26S protease regulatory subunit 8 (I79_008315) in Cricetulus griseus [G3HCU8]

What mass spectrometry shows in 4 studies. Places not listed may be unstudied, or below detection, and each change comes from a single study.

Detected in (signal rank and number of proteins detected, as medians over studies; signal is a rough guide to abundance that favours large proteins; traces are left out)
  CHO-K1 cells	no. 460 of 4400 (3 studies, 340 to 490)
  CHO-K1GS cells	no. 770 of 4700 (1 study)

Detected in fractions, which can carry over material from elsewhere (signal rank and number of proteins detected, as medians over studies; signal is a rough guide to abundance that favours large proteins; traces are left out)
  CHO cells, subcellular fractions pooled	no. 360 of 4600 (1 study)